# lys-3 – Alpha-aminoadipate reductase, Neurospora crassa

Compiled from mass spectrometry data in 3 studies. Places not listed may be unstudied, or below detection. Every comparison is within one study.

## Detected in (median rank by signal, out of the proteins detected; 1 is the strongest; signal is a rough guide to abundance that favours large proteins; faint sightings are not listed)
  mycelium — rank 96 of 3600 (1 study)
  conidia — rank 240 of 3600 (1 study)
  cultured cells — rank 230 of 3200 (2 studies, 110 to 350)